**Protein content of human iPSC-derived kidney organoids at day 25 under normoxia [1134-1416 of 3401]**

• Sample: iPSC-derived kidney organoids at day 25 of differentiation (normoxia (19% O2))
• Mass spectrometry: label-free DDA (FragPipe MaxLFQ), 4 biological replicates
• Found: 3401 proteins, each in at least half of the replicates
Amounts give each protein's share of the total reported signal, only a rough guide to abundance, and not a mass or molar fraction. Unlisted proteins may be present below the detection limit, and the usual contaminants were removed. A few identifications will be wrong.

• GARS1 – Glycine--tRNA ligase  0.013%
• CLNS1A – Methylosome subunit pICln  0.013%
• SART3 – Spliceosome associated factor 3, U4/U6 recycling protein  0.013%
• CTSZ – Cathepsin Z  0.013%
• PRPF6 – Pre-mRNA-processing factor 6  0.013%
• RAB18 – Ras-related protein Rab-18  0.013%
• RPL28 – Large ribosomal subunit protein eL28  0.013%
• SLC25A11 – Mitochondrial 2-oxoglutarate/malate carrier protein  0.013%
• S100A1 – Protein S100-A1  0.013%
• PSMB5 – Proteasome subunit beta type-5  0.013%
• ARPC3 – Actin-related protein 2/3 complex subunit 3  0.013%
• ATP6V1G1 – V-type proton ATPase subunit G 1  0.013%
• SEC22B – Vesicle-trafficking protein SEC22b  0.013%
• TARS1 – Threonine--tRNA ligase 1, cytoplasmic  0.013%
• ERLIN2 – Erlin-2  0.013%
• HSD17B12 – Very-long-chain 3-oxoacyl-CoA reductase  0.013%
• FBXO22 – F-box only protein 22  0.013%, detected in 3 of 4
• CIAPIN1 – Anamorsin  0.012%
• MTHFD1 – C-1-tetrahydrofolate synthase, cytoplasmic  0.012%
• VPS4B – Vacuolar protein sorting-associated protein 4B  0.012%
• PAFAH1B1 – Platelet-activating factor acetylhydrolase IB subunit beta  0.012%
• ASPH – Aspartyl/asparaginyl beta-hydroxylase  0.012%
• SEC31A – Protein transport protein Sec31A  0.012%
• PSMD6 – 26S proteasome non-ATPase regulatory subunit 6  0.012%
• GPD1 – Glycerol-3-phosphate dehydrogenase [NAD(+)], cytoplasmic  0.012%
• FLOT1 – Flotillin-1  0.012%
• PRKAR2A – cAMP-dependent protein kinase type II-alpha regulatory subunit  0.012%
• PLOD2 – Procollagen-lysine,2-oxoglutarate 5-dioxygenase 2  0.012%
• APMAP – Adipocyte plasma membrane-associated protein  0.012%
• ALCAM – CD166 antigen  0.012%
• ARPC2 – Actin-related protein 2/3 complex subunit 2  0.012%
• SMC1A – Structural maintenance of chromosomes protein 1A  0.012%
• PSMD5 – 26S proteasome non-ATPase regulatory subunit 5  0.012%
• COPS8 – COP9 signalosome complex subunit 8  0.012%
• PPP2R2A – Serine/threonine-protein phosphatase 2A 55 kDa regulatory subunit B alpha isoform  0.012%
• CDC5L – Cell division cycle 5-like protein  0.012%
• TWF2 – Twinfilin-2  0.012%
• PSMD10 – 26S proteasome non-ATPase regulatory subunit 10  0.012%
• MRC2 – C-type mannose receptor 2  0.012%
• NUDT4 – Diphosphoinositol polyphosphate phosphohydrolase 2  0.012%
• CPNE3 – Copine-3  0.012%
• G6PD – Glucose-6-phosphate 1-dehydrogenase  0.012%
• WARS1 – Tryptophan--tRNA ligase, cytoplasmic  0.012%
• FKBP9 – Peptidyl-prolyl cis-trans isomerase FKBP9  0.012%
• ZNF326 – DBIRD complex subunit ZNF326  0.012%
• ALDH2 – Aldehyde dehydrogenase, mitochondrial  0.012%
• PABPC4 – Polyadenylate-binding protein 4  0.012%
• PDLIM7 – PDZ and LIM domain protein 7  0.012%
• AP2M1 – AP-2 complex subunit mu  0.012%
• POLR2B – DNA-directed RNA polymerase II subunit RPB2  0.012%
• DDX42 – ATP-dependent RNA helicase DDX42  0.012%
• AHSA1 – Activator of 90 kDa heat shock protein ATPase homolog 1  0.012%
• AARS1 – Alanine--tRNA ligase, cytoplasmic  0.012%
• YLPM1 – YLP motif-containing protein 1  0.012%
• CHLSN – Protein cholesin  0.012%
• ARL6IP5 – PRA1 family protein 3  0.012%
• PLTP – Phospholipid transfer protein  0.012%, detected in 3 of 4
• RNF126 – E3 ubiquitin-protein ligase RNF126  0.012%
• TAGLN2 – Transgelin-2  0.012%
• ELAC2 – Zinc phosphodiesterase ELAC protein 2  0.012%
• DAD1 – Dolichyl-diphosphooligosaccharide--protein glycosyltransferase subunit DAD1  0.012%
• ARL8B – ADP-ribosylation factor-like protein 8B  0.012%
• CSNK2A1 – Casein kinase II subunit alpha  0.012%
• YARS1 – Tyrosine--tRNA ligase, cytoplasmic  0.012%
• IRF2BPL – Probable E3 ubiquitin-protein ligase IRF2BPL  0.012%
• TOLLIP – Toll-interacting protein  0.012%
• OLA1 – Obg-like ATPase 1  0.012%
• PSME3 – Proteasome activator complex subunit 3  0.012%
• DDX19B – ATP-dependent RNA helicase DDX19B  0.012%
• NRAS – GTPase NRas  0.012%
• CYC1 – Cytochrome c1, heme protein, mitochondrial  0.012%
• MCM4 – DNA replication licensing factor MCM4  0.012%
• GLRX – Glutaredoxin-1  0.012%
• TTLL12 – Tubulin--tyrosine ligase-like protein 12  0.012%
• CISD2 – CDGSH iron-sulfur domain-containing protein 2  0.012%
• GMPS – GMP synthase [glutamine-hydrolyzing]  0.012%
• PHF5A – PHD finger-like domain-containing protein 5A  0.012%
• GART – Trifunctional purine biosynthetic protein adenosine-3  0.012%
• COX4I1 – Cytochrome c oxidase subunit 4 isoform 1, mitochondrial  0.012%
• RBM3 – RNA-binding protein 3  0.012%
• CAST – Calpastatin  0.012%
• EIF4EBP2 – Eukaryotic translation initiation factor 4E-binding protein 2  0.012%
• GPN1 – GPN-loop GTPase 1  0.012%, detected in 3 of 4
• TFAM – Transcription factor A, mitochondrial  0.012%
• DNAJA1 – DnaJ homolog subfamily A member 1  0.012%
• LUC7L3 – Luc7-like protein 3  0.012%
• GLRX3 – Glutaredoxin-3  0.012%
• U2SURP – U2 snRNP-associated SURP motif-containing protein  0.012%
• ACOT13 – Acyl-coenzyme A thioesterase 13  0.012%
• FBLN2 – Fibulin-2  0.012%
• PQBP1 – Polyglutamine-binding protein 1  0.012%
• NDUFS6 – NADH dehydrogenase [ubiquinone] iron-sulfur protein 6, mitochondrial  0.012%
• SMARCB1 – SWI/SNF-related matrix-associated actin-dependent regulator of chromatin subfamily B member 1  0.012%
• SON – Protein SON  0.012%
• PPP1R7 – Protein phosphatase 1 regulatory subunit 7  0.012%
• PDHA1 – Pyruvate dehydrogenase E1 component subunit alpha, somatic form, mitochondrial  0.012%
• ATP5IF1 – ATPase inhibitor, mitochondrial  0.012%
• NAPA – Alpha-soluble NSF attachment protein  0.012%
• PSMD13 – 26S proteasome non-ATPase regulatory subunit 13  0.012%
• CAPN2 – Calpain-2 catalytic subunit  0.012%
• SMARCA1 – SWI/SNF-related matrix-associated actin-dependent regulator of chromatin subfamily A member 1  0.011%
• ENO2 – Gamma-enolase  0.011%
• PTPA – Serine/threonine-protein phosphatase 2A activator  0.011%
• ISOC1 – Isochorismatase domain-containing protein 1  0.011%
• PRRC2A – Protein PRRC2A  0.011%
• MACROD1 – ADP-ribose glycohydrolase MACROD1  0.011%
• ALDH1A2 – Retinal dehydrogenase 2  0.011%
• PDLIM1 – PDZ and LIM domain protein 1  0.011%
• BOLA2 – BolA-like protein 2  0.011%
• PRPS1 – Ribose-phosphate pyrophosphokinase 1  0.011%
• MMAB – Corrinoid adenosyltransferase MMAB  0.011%
• RPL35 – Large ribosomal subunit protein uL29  0.011%
• IGFBP7 – Insulin-like growth factor-binding protein 7  0.011%
• HMGN1 – Non-histone chromosomal protein HMG-14  0.011%
• DPP3 – Dipeptidyl peptidase 3  0.011%
• DNAJC8 – DnaJ homolog subfamily C member 8  0.011%
• HACD3 – Very-long-chain (3R)-3-hydroxyacyl-CoA dehydratase 3  0.011%
• PBDC1 – Protein PBDC1  0.011%
• TUBB6 – Tubulin beta-6 chain  0.011%
• CNPY3 – Protein canopy homolog 3  0.011%
• ABHD14B – Putative protein-lysine deacylase ABHD14B  0.011%
• TOMM40 – Mitochondrial import receptor subunit TOM40 homolog  0.011%
• CDH1 – Cadherin-1  0.011%
• CETN2 – Centrin-2  0.011%
• DTYMK – Thymidylate kinase  0.011%
• CWC15 – Spliceosome-associated protein CWC15 homolog  0.011%
• MIX23 – Protein MIX23  0.011%
• CGN – Cingulin  0.011%
• XPO5 – Exportin-5  0.011%
• DNAJB6 – DnaJ homolog subfamily B member 6  0.011%
• DDRGK1 – DDRGK domain-containing protein 1  0.011%
• BLVRB – Flavin reductase (NADPH)  0.011%
• NOLC1 – Nucleolar and coiled-body phosphoprotein 1  0.011%
• CISD1 – CDGSH iron-sulfur domain-containing protein 1  0.011%
• LIMA1 – LIM domain and actin-binding protein 1  0.011%
• EIF3C – Eukaryotic translation initiation factor 3 subunit C  0.011%
• UBQLN4 – Ubiquilin-4  0.011%
• RSU1 – Ras suppressor protein 1  0.011%
• TP53I3 – Quinone oxidoreductase PIG3  0.011%
• LMAN1 – Protein ERGIC-53  0.011%
• RBM25 – RNA-binding protein 25  0.011%
• FBN3 – Fibrillin-3  0.011%
• RANBP3 – Ran-binding protein 3  0.011%
• DDI2 – Protein DDI1 homolog 2  0.011%
• UBE2E3 – Ubiquitin-conjugating enzyme E2 E3  0.011%
• RBM12 – RNA-binding protein 12  0.011%
• COPB1 – Coatomer subunit beta  0.011%
• ARPC5L – Actin-related protein 2/3 complex subunit 5-like protein  0.011%
• NAGK – N-acetyl-D-glucosamine kinase  0.011%
• DYNLL2 – Dynein light chain 2, cytoplasmic  0.011%
• PPP1CC – Serine/threonine-protein phosphatase PP1-gamma catalytic subunit  0.011%
• PFDN1 – Prefoldin subunit 1  0.011%
• RCC1 – Regulator of chromosome condensation  0.011%
• DYNC1I2 – Cytoplasmic dynein 1 intermediate chain 2  0.011%
• MTR – Methionine synthase  0.011%
• HTRA1 – Serine protease HTRA1  0.011%
• PPP5C – Serine/threonine-protein phosphatase 5  0.011%
• ADD3 – Gamma-adducin  0.011%
• KPNA4 – Importin subunit alpha-3  0.011%
• HDHD5 – Haloacid dehalogenase-like hydrolase domain-containing 5  0.011%
• PPME1 – Protein phosphatase methylesterase 1  0.011%
• MT-ATP8 – ATP synthase F(0) complex subunit 8  0.011%
• EIF3J – Eukaryotic translation initiation factor 3 subunit J  0.011%
• CHCHD2 – Coiled-coil-helix-coiled-coil-helix domain-containing protein 2  0.011%
• SLC1A5 – Neutral amino acid transporter B(0)  0.011%
• PPP1R8 – Nuclear inhibitor of protein phosphatase 1  0.011%
• BCL7C – B-cell CLL/lymphoma 7 protein family member C  0.011%
• MOGS – Mannosyl-oligosaccharide glucosidase  0.011%
• NCBP1 – Nuclear cap-binding protein subunit 1  0.011%
• TNKS1BP1 – 182 kDa tankyrase-1-binding protein  0.011%
• COPS5 – COP9 signalosome complex subunit 5  0.011%
• USP7 – Ubiquitin carboxyl-terminal hydrolase 7  0.011%
• SMU1 – WD40 repeat-containing protein SMU1  0.011%
• CRYM – Ketimine reductase mu-crystallin  0.011%
• ATP6V1A – V-type proton ATPase catalytic subunit A  0.011%
• TMEM205 – Transmembrane protein 205  0.011%
• TIA1 – Cytotoxic granule associated RNA binding protein TIA1  0.011%
• PBLD – Phenazine biosynthesis-like domain-containing protein  0.011%
• UQCRC1 – Cytochrome b-c1 complex subunit 1, mitochondrial  0.011%
• SMC3 – Structural maintenance of chromosomes protein 3  0.011%
• COPS7B – COP9 signalosome complex subunit 7b  0.011%
• GRN – Progranulin  0.011%
• NCAM1 – Neural cell adhesion molecule 1  0.011%
• CCDC6 – Coiled-coil domain-containing protein 6  0.011%
• PRCP – Lysosomal Pro-X carboxypeptidase  0.011%
• MBNL2 – Muscleblind-like protein 2  0.011%
• NDUFA2 – NADH dehydrogenase [ubiquinone] 1 alpha subcomplex subunit 2  0.011%
• LARS1 – Leucine--tRNA ligase, cytoplasmic  0.011%
• KDM1A – Lysine-specific histone demethylase 1A  0.011%
• UBA3 – NEDD8-activating enzyme E1 catalytic subunit  0.011%
• FLAD1 – FAD synthase  0.011%
• GRB2 – Growth factor receptor-bound protein 2  0.011%
• NUP50 – Nuclear pore complex protein Nup50  0.01%
• ALPK3 – Alpha-protein kinase 3  0.01%
• LARP1 – La-related protein 1  0.01%
• PDLIM5 – PDZ and LIM domain protein 5  0.01%
• PRKRA – Interferon-inducible double-stranded RNA-dependent protein kinase activator A  0.01%
• MYEF2 – Myelin expression factor 2  0.01%
• SFXN1 – Sideroflexin-1  0.01%
• MCRIP1 – Mapk-regulated corepressor-interacting protein 1  0.01%
• KTN1 – Kinectin  0.01%
• STAM – Signal transducing adapter molecule 1  0.01%
• GET3 – ATPase GET3  0.01%
• DDX46 – Probable ATP-dependent RNA helicase DDX46  0.01%
• SLC25A1 – Tricarboxylate transport protein, mitochondrial  0.01%
• UBXN4 – UBX domain-containing protein 4  0.01%
• ENOPH1 – Enolase-phosphatase E1  0.01%
• NAMPT – Nicotinamide phosphoribosyltransferase  0.01%
• UBXN7 – UBX domain-containing protein 7  0.01%
• ACLY – ATP-citrate synthase  0.01%
• TES – Testin  0.01%
• PCNP – PEST proteolytic signal-containing nuclear protein  0.01%
• EEF1E1 – Eukaryotic translation elongation factor 1 epsilon-1  0.01%
• FUCA2 – Plasma alpha-L-fucosidase  0.01%
• CEP170 – Centrosomal protein of 170 kDa  0.01%
• NECAP2 – Adaptin ear-binding coat-associated protein 2  0.01%
• SUPT5H – Transcription elongation factor SPT5  0.01%
• COA3 – Cytochrome c oxidase assembly factor 3 homolog, mitochondrial  0.01%
• SNRNP40 – U5 small nuclear ribonucleoprotein 40 kDa protein  0.01%
• HUWE1 – E3 ubiquitin-protein ligase HUWE1  0.01%
• GSPT1 – Eukaryotic peptide chain release factor GTP-binding subunit ERF3A  0.01%
• EBF3 – Transcription factor COE3  0.01%
• ZNF185 – Zinc finger protein 185  0.01%
• EMD – Emerin  0.01%
• GNL1 – Guanine nucleotide-binding protein-like 1  0.01%
• DFFA – DNA fragmentation factor subunit alpha  0.01%
• NEFM – Neurofilament medium polypeptide  0.01%
• POGZ – Pogo transposable element with ZNF domain  0.01%
• PURA – Transcriptional activator protein Pur-alpha  0.01%
• MESD – LRP chaperone MESD  0.01%
• ANK3 – Ankyrin-3  0.01%
• SNX5 – Sorting nexin-5  0.01%
• IER3IP1 – Immediate early response 3-interacting protein 1  0.01%
• BZW2 – eIF5-mimic protein 1  0.01%
• NOP58 – Nucleolar protein 58  0.01%
• SAP18 – Histone deacetylase complex subunit SAP18  0.01%
• RBPMS – RNA-binding protein with multiple splicing  0.01%
• CSTF2 – Cleavage stimulation factor subunit 2  0.01%
• UGP2 – UTP--glucose-1-phosphate uridylyltransferase  0.01%
• PRXL2A – Peroxiredoxin-like 2A  0.01%
• TOP2B – DNA topoisomerase 2-beta  0.0099%
• LIMS1 – LIM and senescent cell antigen-like-containing domain protein 1  0.0099%
• NDUFB10 – NADH dehydrogenase [ubiquinone] 1 beta subcomplex subunit 10  0.0099%
• DYNC1LI2 – Cytoplasmic dynein 1 light intermediate chain 2  0.0099%
• ASS1 – Argininosuccinate synthase  0.0099%
• POLDIP3 – Polymerase delta-interacting protein 3  0.0099%
• SKIC8 – Superkiller complex protein 8  0.0098%
• RBM27 – RNA-binding protein 27  0.0098%
• SWAP70 – Switch-associated protein 70  0.0098%
• COPE – Coatomer subunit epsilon  0.0098%
• CRYL1 – Lambda-crystallin homolog  0.0098%
• GFPT1 – Glutamine--fructose-6-phosphate aminotransferase [isomerizing] 1  0.0098%
• LIMCH1 – LIM and calponin homology domains-containing protein 1  0.0098%
• AP2B1 – AP-2 complex subunit beta  0.0098%
• LSM14A – Protein LSM14 homolog A  0.0098%
• PEX19 – Peroxisomal biogenesis factor 19  0.0098%
• EIF3M – Eukaryotic translation initiation factor 3 subunit M  0.0098%
• ITGAV – Integrin alpha-V  0.0098%
• XRN2 – 5'-3' exoribonuclease 2  0.0098%
• LAMTOR1 – Ragulator complex protein LAMTOR1  0.0097%
• SPARC – SPARC  0.0097%
• CPSF7 – Cleavage and polyadenylation specificity factor subunit 7  0.0097%
• TMEM43 – Transmembrane protein 43  0.0097%
• HPRT1 – Hypoxanthine-guanine phosphoribosyltransferase  0.0096%
• MYH3 – Myosin-3  0.0096%
• CMPK1 – UMP-CMP kinase  0.0096%
• BCCIP – BRCA2 and CDKN1A-interacting protein  0.0096%
• GNAI3 – Guanine nucleotide-binding protein G(i) subunit alpha-3  0.0096%
• PGM2 – Phosphopentomutase  0.0096%
• ATP2A2 – Sarcoplasmic/endoplasmic reticulum calcium ATPase 2  0.0096%
• EIF1 – Eukaryotic translation initiation factor 1  0.0096%
• CCAR1 – Cell division cycle and apoptosis regulator protein 1  0.0096%
• VTA1 – Vacuolar protein sorting-associated protein VTA1 homolog  0.0096%
• GGCT – Gamma-glutamylcyclotransferase  0.0095%
• EIF2S2 – Eukaryotic translation initiation factor 2 subunit 2  0.0095%
• NOP56 – Nucleolar protein 56  0.0095%
• CHP1 – Calcineurin B homologous protein 1  0.0095%
• TFCP2 – Alpha-globin transcription factor CP2  0.0095%
• COPS3 – COP9 signalosome complex subunit 3  0.0095%
• HMGCS1 – Hydroxymethylglutaryl-CoA synthase, cytoplasmic  0.0095%
• SELENOF – Selenoprotein F  0.0094%
• DNM2 – Dynamin-2  0.0094%
• CA2 – Carbonic anhydrase 2  0.0094%